**Homo sapiens GJC1 Gap junction gamma-1 protein**

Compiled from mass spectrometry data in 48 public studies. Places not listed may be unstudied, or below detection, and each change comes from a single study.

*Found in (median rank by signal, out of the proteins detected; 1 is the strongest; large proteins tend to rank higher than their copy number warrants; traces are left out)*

• COR-L24 cells [rank 2300 of 8500 (1 study)]
• MIA PaCa-2 cells [rank 4000 of 8600 (1 study)]
• RCC4 cells [rank 4300 of 6300 (1 study)]
• HEK293 cells [rank 4600 of 7200 (1 study)]
• Ewing sarcoma cells [rank 4800 of 7300 (1 study)]
• induced pluripotent stem cells [rank 5200 of 8000 (5 studies, 4100 to 6600)]
• 1321N1 cells [rank 6900 of 11000 (1 study)]
• iPSC-derived cardiomyocytes [rank 7200 of 11000 (1 study)]
• Huh7 cells [rank 7500 of 11000 (1 study)]

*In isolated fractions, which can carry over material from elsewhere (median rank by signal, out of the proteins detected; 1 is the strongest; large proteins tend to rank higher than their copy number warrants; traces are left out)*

• OMM2.5 cells, extracellular vesicles [rank 290 of 1600 (1 study)]
• MCF10A cells, extracellular vesicles [rank 290 of 1000 (1 study)]
• HEK293T cells, extracellular vesicles [rank 610 of 2100 (2 studies, 600 to 620)]
• iPSC-derived astrocytes, extracellular vesicles (Homo sapiens with JC polyomavirus) [rank 870 of 3600 (1 study)]
• SH-SY5Y cells, plasma membrane [rank 1100 of 4600 (1 study)]
• iPSC-derived astrocytes, extracellular vesicles [rank 1100 of 3600 (1 study)]

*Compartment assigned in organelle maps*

• plasma membrane [NCI-H322 cells, HEK293 cells]
• mitochondrion (UniProt gives cell membrane and cell junction) [NCI-H1975 cells]
• nucleus (UniProt gives cell membrane and cell junction) [NCI-H727 cells]
• golgi apparatus (UniProt gives cell membrane and cell junction) [SGBS adipocytes]

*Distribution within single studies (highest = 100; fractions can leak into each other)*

• BT-549 cells 100, HCC1569 cells 59, HCC1187 cells 56, HCC1954 cells 42, down to LCC2 cells 30
• 697 cells 100, SEM cells 94, REH cells 62, COG-LL-319h cells 60, down to TALL-104 cells 9
• COR-L24 cells 100, KYSE-270 cells 6, SU.86.86 cells 5

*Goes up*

• cultured human cells (FamC set); Torin plus ATR inhibitor vs Torin alone: 1.9x (n=4)
• human HCT-116 colon cancer cells; CB039 (24 h) vs DMSO: 1.8x (n=4)
• human HEK293T cells; chronic heat stress 39 °C for 1 day vs 37 °C, wild type: 1.7x (n=3)
• human HEK293T cells; MG132 vs DMSO in complete medium: 3x (n=4)
• human HMC3 microglial cells; Torin2 (24 h) vs DMSO: 1.9x (n=3)
• human Huh7 hepatoma cells; 10 mM FAC vs untreated: 2.3x (n=4)
• human Huh7 hepatoma cells; 1 mM FAC with copper vs untreated: 2x (n=4)
• human Huh7 hepatoma cells; 10 mM FAC with copper vs untreated: 2.1x (n=4)
• H9 human embryonic stem cells differentiating into induced neurons by NGN2 induction; day 2 vs day 0 of neuronal differentiation: 1.9x (n=2)
• H9 human embryonic stem cells differentiating into induced neurons by NGN2 induction; day 6 vs day 0 of neuronal differentiation: 2.5x (n=2)
• H9 human embryonic stem cells differentiating into induced neurons by NGN2 induction; day 8 vs day 0 of neuronal differentiation: 1.6x (n=2)
• H9 human embryonic stem cells differentiating into induced neurons by NGN2 induction; day 10 vs day 0 of neuronal differentiation: 2x (n=2)
• H9 human embryonic stem cells differentiating into induced neurons by NGN2 induction; day 12 vs day 0 of neuronal differentiation: 2x (n=2)
• human OCI-Ly18 diffuse large B cell lymphoma cells; EZH2 inhibitor vs DMSO: 1.6x (n=4)
• human OCI-Ly8 diffuse large B cell lymphoma cells; EZH2 inhibitor vs DMSO: 2.2x (n=4)
• human OCI-Ly8 diffuse large B cell lymphoma cells; DOT1L inhibitor plus EZH2 inhibitor vs DMSO: 2x (n=4)
• human induced pluripotent stem cell-derived retinal pigment epithelium monolayers; 12 h after enzymatic dissociation vs undissociated monolayer: 2.1x (n=3)
• human induced pluripotent stem cell-derived retinal pigment epithelium monolayers; 48 h after enzymatic dissociation vs undissociated monolayer: 1.9x (n=3)

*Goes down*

• human A375 melanoma cells; riboflavin-deficient vs 1 µM riboflavin medium, 96 h: 1.6x (n=5)
• human A375 melanoma cells; riboflavin-deficient vs 1 µM riboflavin medium, 144 h: quantified only in riboflavin 144 h (n=5)
• differentiated polarized monolayers of human ARPE-19 cells; LPS (24 h) vs untreated: 1.5x (n=3)
• 10-week cortical organoids differentiated from human induced pluripotent stem cells vs human induced pluripotent stem cells (UCLiOO017-A-1 line); cortical organoids (IDMA medium) vs undifferentiated iPSCs: quantified only in iPSC (n=3)
• cultured human cells; covalent PIN1 inhibitor CL41 vs DMSO: 1.6x (n=2)
• cultured human cells; covalent PIN1 inhibitor CL71 vs DMSO: 1.6x (n=2)
• cultured human cells (FamC set); Torin vs DMSO: 1.4x (n=4)
• human HEK293 cells; ATP5F1B knockout vs wild type: 1.7x (n=3)
• extracellular vesicles from human HEK-293T cells; TSPAN2 overexpression vs CD63 overexpression: 1.9x (n=3)
• extracellular vesicles from human HEK-293T cells; TSPAN3 overexpression vs CD63 overexpression: 1.6x (n=3)
• human HEK293T cells; NDUFB3 knockout vs wild type: 2.2x (n=3)
• NP-40-insoluble fraction of human IMR90 lung fibroblasts; replicative senescent vs proliferative: 1.5x (n=4)
• NP-40-insoluble fraction of human IMR90 lung fibroblasts; replicative senescent vs proliferative, both ATP-supplemented: 2x (n=4)
• proliferative early-passage human IMR90 lung fibroblasts; Inflachromene (5 days) vs untreated: 5.6x (n=3)
• proliferative early-passage human IMR90 lung fibroblasts; DMAG-17 (3 days) vs untreated: 1.7x (n=3)
• proliferative early-passage human IMR90 lung fibroblasts; serum starvation (0.01% FBS, 1 day) vs complete medium: 2.4x (n=3)
• human IMR90 lung fibroblasts; replicative senescence vs proliferative cells: 1.5x (n=4)
• induced hepatocytes differentiated from human iPSCs in culture vs human induced pluripotent stem cells; induced hepatocytes vs iPSCs, both control: quantified only in iPSC control (n=5)
• human hiPSC-derived Ngn2-induced neurons vs human hiPSCs; Ngn2-induced neurons (18 days) vs hiPSCs: quantified only in hiPSC (n=2)
• human iPSC-derived cells carrying doxycycline-inducible NGN2, cultured feeder-free; day 7 of neuronal induction vs undifferentiated iPSCs: quantified only in iPSC (n=3)
• human iPSC-derived cells carrying doxycycline-inducible NGN2, cultured feeder-free; day 14 of neuronal induction vs undifferentiated iPSCs: 2.9x (n=3)
• human induced pluripotent stem cells differentiated into keratinocytes in culture; day 17 of differentiation vs day 0: 4.5x (n=5)
• human JMSU1 bladder cancer cells; erdafitinib-resistant vs parental: 2.2x (n=3)
• human PANC-1 pancreatic cancer cells; PRLX-93936 (500 nM, 10 h) vs DMSO: 1.6x (n=3)
• human PaTu-8988T pancreatic cancer cells; 5 uM brequinar (24 h) vs DMSO: 1.3x (n=3)
• human SH-SY5Y neuroblastoma cells; differentiation for 10 days vs undifferentiated, wild type: 4x (n=3)

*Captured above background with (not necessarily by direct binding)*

• co-immunoprecipitations from human A549-ACE2 cells; anti-SND1 pull-down vs IgG, SARS-CoV-2 infected cells: 2.7x (n=2)

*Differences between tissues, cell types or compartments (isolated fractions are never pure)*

• Homo sapiens foreskin fibroblasts; nuclear vs cytoplasmic fraction, mock-infected: 6.9x higher (n=3)